# LPC 18:3

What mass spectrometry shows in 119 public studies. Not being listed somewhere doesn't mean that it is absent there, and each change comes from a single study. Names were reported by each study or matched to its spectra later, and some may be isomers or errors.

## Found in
- blood plasma (Homo sapiens) | 25 studies
- blood plasma (Mus musculus) | 14 studies
- liver (Mus musculus) | 11 studies
- blood serum (Homo sapiens) | 9 studies
- blood serum (Mus musculus) | 5 studies
- feces (Homo sapiens) | 4 studies
- sciatic nerve (Mus musculus) | 3 studies
- cecal contents (Mus musculus) | 3 studies
- head (Drosophila melanogaster) | 2 studies
- kidney (Mus musculus) | 2 studies
- skeletal muscle (Mus musculus) | 2 studies
- heart (Mus musculus) | 2 studies
- feces (Mus musculus) | 2 studies
- lung (Mus musculus) | 2 studies
- blood plasma (Rattus norvegicus) | 2 studies
- colon (Rattus norvegicus) | 2 studies
- aerial parts (Arabidopsis thaliana) | 1 study
- shoot (Arabidopsis thaliana) | 1 study
- seed (Arabidopsis thaliana) | 1 study
- leaf (Arabidopsis thaliana) | 1 study
- root (Arabidopsis thaliana) | 1 study
- blood plasma (Bos taurus) | 1 study
- follicular fluid (Bos taurus) | 1 study
- duodenum (Canis lupus familiaris) | 1 study
- ileum (Canis lupus familiaris) | 1 study
- blood plasma (Canis lupus familiaris) | 1 study
- mother bulb (Corydalis yanhusuo) | 1 study
- son bulb (Corydalis yanhusuo) | 1 study
- skeletal muscle (Danio rerio) | 1 study
- fruit (Eriobotrya japonica) | 1 study
- fruit (Fragaria x ananassa) | 1 study
- dried blood spots (Homo sapiens) | 1 study
- Huh-7 Lok cells (Homo sapiens) | 1 study
- pancreatic cyst fluid (Homo sapiens) | 1 study
- skeletal muscle (Homo sapiens) | 1 study
- muscle (Homo sapiens) | 1 study
- K562 cells (Homo sapiens) | 1 study
- iPSC-derived cardiomyocytes (Homo sapiens) | 1 study
- jejunum lumen (Homo sapiens) | 1 study
- umbilical cord blood plasma (Homo sapiens) | 1 study
- cord blood plasma (Homo sapiens) | 1 study
- bone (Homo sapiens) | 1 study
- superior frontal grey matter (Homo sapiens) | 1 study
- superior frontal white matter (Homo sapiens) | 1 study
- superior parietal grey matter (Homo sapiens) | 1 study
- superior parietal white matter (Homo sapiens) | 1 study
- thyroid (Homo sapiens) | 1 study
- MCF-7 cells (Homo sapiens) | 1 study
- ARPE-19 cells (Homo sapiens) | 1 study
- vitreous humor (Homo sapiens) | 1 study
- liver (Macaca fascicularis) | 1 study
- hepatic portal vein serum (Macaca fascicularis) | 1 study
- brain (Mesocricetus auratus) | 1 study
- adrenal gland (Mus musculus) | 1 study
- brown adipose tissue (Mus musculus) | 1 study
- small intestine (Mus musculus) | 1 study
- gastric antrum (Mus musculus) | 1 study
- gastric corpus (Mus musculus) | 1 study
- retina (Mus musculus) | 1 study
- dorsal root ganglion (Mus musculus) | 1 study
- macrophages (Mus musculus) | 1 study
- cecal contents (Mus musculus with Clostridioides difficile) | 1 study
- epididymal adipose tissue (Mus musculus) | 1 study
- cerebral cortex (Mus musculus) | 1 study
- lung airways (Mus musculus) | 1 study
- cecal contents (Mus musculus with Eggerthella lenta) | 1 study
- large intestine contents (Mus musculus) | 1 study
- large intestine contents (Mus musculus with Eggerthella lenta) | 1 study
- small intestine contents (Mus musculus) | 1 study
- small intestine contents (Mus musculus with Eggerthella lenta) | 1 study
- blood serum (Mus musculus with Toxoplasma gondii) | 1 study
- lung (Mus musculus with Mycobacterium tuberculosis) | 1 study
- heart ventricle (Mus musculus) | 1 study
- liver tumor (Mus musculus) | 1 study
- retinal pigment epithelium (Mus musculus) | 1 study
- portal vein plasma (Mus musculus) | 1 study
- bone marrow-derived macrophages (Mus musculus) | 1 study
- leaf (Ocimum basilicum) | 1 study
- flag leaf (Oryza sativa) | 1 study
- leaf (Oryza sativa) | 1 study
- gill (Palaemon serratus) | 1 study
- hepatopancreas (Palaemon serratus) | 1 study
- gonad (Palaemon serratus) | 1 study
- fruit (Prunus armeniaca) | 1 study
- supraspinatus muscle (Rattus norvegicus) | 1 study
- distal colon (Rattus norvegicus) | 1 study
- intestinal neoplasm (Rattus norvegicus) | 1 study
- blood serum (Rattus norvegicus) | 1 study
- hippocampus (Rattus norvegicus) | 1 study
- cortex (Rattus norvegicus) | 1 study
- hypothalamus (Rattus norvegicus) | 1 study
- gastrocnemius muscle (Rattus norvegicus) | 1 study
- skeletal muscle (vastus lateralis) (Rattus norvegicus) | 1 study
- heart (Rattus norvegicus) | 1 study
- kidney (Rattus norvegicus) | 1 study
- adrenal gland (Rattus norvegicus) | 1 study
- spleen (Rattus norvegicus) | 1 study
- ovary (Rattus norvegicus) | 1 study
- lung (Rattus norvegicus) | 1 study
- small intestine (Rattus norvegicus) | 1 study
- liver (Rattus norvegicus) | 1 study
- brown adipose tissue (Rattus norvegicus) | 1 study
- white adipose tissue (Rattus norvegicus) | 1 study
- vena cava (Rattus norvegicus) | 1 study
- fruit (Solanum lycopersicum) | 1 study
- aerial parts (Solanum melongena) | 1 study
- optic tectum (Xenopus laevis) | 1 study
- feces (microbial community with Homo sapiens) | 1 study

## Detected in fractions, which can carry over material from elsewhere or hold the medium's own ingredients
- HT-29 cells, culture medium (Homo sapiens) | 1 study
- Caco-2 cells, culture medium (Homo sapiens) | 1 study
- skeletal muscle, mitochondria (Homo sapiens) | 1 study
- gastric antrum, isolated glands (Mus musculus) | 1 study
- gastric corpus, isolated glands (Mus musculus) | 1 study
- skeletal muscle, mitochondria (Mus musculus) | 1 study
- blood plasma, lipoprotein fractions (Mus musculus) | 1 study
- kidney cortex, mitochondria (Rattus norvegicus) | 1 study

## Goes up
- pansteatitis vs healthy, in males, in adipose tissue of wild-caught male Mozambique tilapia from Loskop Dam: 2.6× (n=9)
- GLA-rich borage oil meal vs control fat meal, both at 2 h, in blood plasma of healthy adults in a meal-challenge crossover study: 2.4× (n=20)
- GLA-rich borage oil meal vs control fat meal, both at 4 h, in blood plasma of healthy adults in a meal-challenge crossover study: 3.7× (n=20)
- 2 h after GLA-rich meal vs fasting baseline, in blood plasma of healthy adults in a meal-challenge crossover study: 2.1× (n=22)
- 4 h vs 0 h after a gamma-linolenic acid (borage oil) meal, in blood plasma of healthy adult volunteers: 2.8× (n=22)
- gamma-linolenic acid (borage oil) meal vs control-fat meal, 4 h after the meal, in blood plasma of healthy adult volunteers: 3.5× (n=20)
- 2 h after GLA-rich borage oil meal vs before the meal, in blood plasma of healthy adults: 3.9× (n=22)
- 4 h after GLA-rich borage oil meal vs before the meal, in blood plasma of healthy adults: 6.3× (n=22)
- GLA-rich borage oil meal vs control fat meal, both 4 h after the meal, in blood plasma of healthy adults: 8.7× (n=20)
- 2 h vs 0 h after gamma-linolenic acid fat meal, in blood plasma of healthy adults: 1.9× (n=22)
- 4 h vs 0 h after gamma-linolenic acid fat meal, in blood plasma of healthy adults: 3.1× (n=22)
- gamma-linolenic acid fat meal vs control fat meal, 4 h after the meal, in blood plasma of healthy adults: 3.6× (n=20)
- GLA fat meal (4 h) vs control fat meal (4 h), in blood plasma of healthy adult volunteers: 4.5× (n=20)
- 4 h after GLA fat meal vs baseline, in blood plasma of healthy adult volunteers: 3.5× (n=22)
- 2 h vs 0 h after gamma-linolenic acid fat meal, in blood plasma of healthy adult humans: 2.4× (n=22)
- 4 h vs 0 h after gamma-linolenic acid fat meal, in blood plasma of healthy adult humans: 4.1× (n=22)
- gamma-linolenic acid fat meal vs control fat meal, at 4 h, in blood plasma of healthy adult humans: 6.9× (n=20)
- GLA-rich borage oil meal vs control fat meal, 2 h after the meal, in blood plasma of healthy adults: 2.6× (n=20)
- GLA-rich borage oil meal vs control fat meal, 4 h after the meal, in blood plasma of healthy adults: 4.5× (n=20)
- 2 h after GLA-rich borage oil meal vs before the meal, in blood plasma of healthy adults: 2.3× (n=22)
- 4 h after GLA-rich borage oil meal vs before the meal, in blood plasma of healthy adults: 3.7× (n=22)
- gamma-linolenic acid (borage oil) meal vs control fat meal, both at 2 h, in blood plasma of healthy adults: 2.2× (n=20)
- gamma-linolenic acid (borage oil) meal vs control fat meal, both at 4 h, in blood plasma of healthy adults: 3.8× (n=20)
- 4 h after gamma-linolenic acid (borage oil) meal vs before the meal, in blood plasma of healthy adults: 3.5× (n=22)
- tetracosactide (25 weeks) vs before treatment, in blood plasma of fasted adult Beagle dogs in the tetracosactide study: 1.6× (n=6)
- 8 weeks of endurance treadmill training vs 8 weeks sedentary control, in blood plasma of adult male F344 rats: 2× (n=5)
- myriocin vs no myriocin, both on trans-unsaturated high-fat diet, in blood plasma of Ldlr-/- mice fed a high-fat diet enriched in trans unsaturated fatty acids: 2.4× (n=10)
- Crohn disease vs non-IBD controls, in serum of adult people: 1.9× (n=20)
- Sob-AM2 chow vs control chow in Cre-positive mice, 18 weeks after tamoxifen, in serum of Plp1-iCKO-Myrf mice: 2.2× (n=8)
- 30 h after C. difficile challenge vs before challenge, in cecal content of cefoperazone-treated adult C57BL/6 mice: 2.2× (n=7)
- high-fat diet vs control diet, at 16 weeks, in dorsal root ganglia of male C57BL/6 mice: 1.7× (n=10)
- high-fat diet vs control diet, at 24 weeks, in dorsal root ganglia of male C57BL/6 mice: 3× (n=10)
- exclusive enteral nutrition diet vs omnivore diet, in stool of healthy adult volunteers: 5.3× (n=10)
- male vs female gonads, in gonads of adult male Palaemon serratus prawns vs gonads of adult female Palaemon serratus prawns: 21× (n=10)
- infarct region 3 h after ischemia/reperfusion vs sham control, in left ventricle heart tissue of mice: 2.7× (n=6)
- myriocin vs no myriocin, both on cis-fatty-acid high-fat diet, in liver of Ldlr-/- mice: 2.1× (n=10)
- myriocin vs no myriocin, both on trans-fatty-acid high-fat diet, in liver of Ldlr-/- mice: 2.1× (n=10)
- trans-fatty-acid vs cis-fatty-acid high-fat diet, in liver of Ldlr-/- mice: 1.6× (n=10)

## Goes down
- high-fat diet vs normal diet, in blood plasma of adult male C57BL/6J mice: 1.7× (n=10)
- high-fat diet vs control diet, at 16 weeks, in blood plasma of male C57BL/6 mice: 1.8× (n=10)
- high-fat diet vs control diet, at 24 weeks, in blood plasma of male C57BL/6 mice: 1.7× (n=8)
- delivery vs first trimester, in maternal blood plasma from pregnant women: 2.2× (n=56)
- delivery vs first trimester, in plasma of pregnant women: 2.5× (n=44)
- septic shock with gram-negative bloodstream infection vs ICU controls, in blood plasma of adult intensive care unit patients: 2.3× (n=21)
- alkylglycerol diet vs standard chow, in dilated cardiomyopathy, in blood plasma of 26-week-old female mice: 1.8× (n=7)
- alkylglycerol diet vs standard chow, in non-transgenic mice, in blood plasma of 26-week-old female mice: 1.7× (n=11)
- alkylglycerol diet vs standard chow, in dilated cardiomyopathy, in blood plasma of 26-week-old male mice: 2.2× (n=8)
- pancreatic cancer vs healthy, in human blood plasma: 2.5× (n=104)
- diabetes vs non-diabetic controls, in serum from older men: 2× (n=5)
- TgLC vs TgL mice after tamoxifen, both fasted, in serum of adult mice: 2.6× (n=4)
- fasted vs fed in TgL mice after tamoxifen, in serum of adult mice: 1.6× (n=4)
- LPS plus IFNγ vs untreated, in bone marrow-derived macrophages from mice: 5.1× (n=4)
- 12 h after C. difficile challenge vs before challenge, in cecal content of cefoperazone-treated adult C57BL/6 mice: 1.9× (n=7)
- 129S1 vs C57BL/6J, in cecal contents of male 129S1 mice fed a high-fat diet vs cecal contents of male C57BL/6J mice fed a high-fat diet: 3× (n=6)
- 129S6 vs C57BL/6J, in cecal contents of male 129S6 mice fed a high-fat diet vs cecal contents of male C57BL/6J mice fed a high-fat diet: 1.9× (n=6)
- streptozotocin vs none, both on high-fat diet, at 24 weeks, in dorsal root ganglia of male C57BL/6 mice: 3.4× (n=10)
- diet reversal to 10% fat vs continued high-fat diet, at 24 weeks, in dorsal root ganglia of male C57BL/6 mice: 2.8× (n=10)
- age 2 months vs birth, in feces of infants and young children: 3.1× (n=40)
- age 6 months vs birth, in feces of infants and young children: 3.5× (n=40)
- age 24 months vs birth, in feces of infants and young children: 41× (n=40)
- specific pathogen free microbiota vs germ-free, in feces of adult male C57BL/6 mice: 16× (n=6)
- dilated cardiomyopathy vs non-transgenic, both on standard chow, in ventricles of 26-week-old male mice: 1.6× (n=7)
- chronic 10% CCl4 vs olive oil control, in liver of adult male mice: 2.6× (n=6)
- acute 1% CCl4 vs olive oil control, in liver of adult male mice: 1.6× (n=6)
- acute 5% CCl4 vs olive oil control, in liver of adult male mice: 1.7× (n=6)
- LPS (24 h) vs vehicle, in liver of pregnant mice at gestational day 17: 1.6× (n=6)
- 30 days after rotator cuff tear vs before tear, in left supraspinatus muscle of rats: 2.4× (n=5)

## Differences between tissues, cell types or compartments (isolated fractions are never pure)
- gastric corpus vs gastric antrum, in Mus musculus: 3.1× higher (n=6)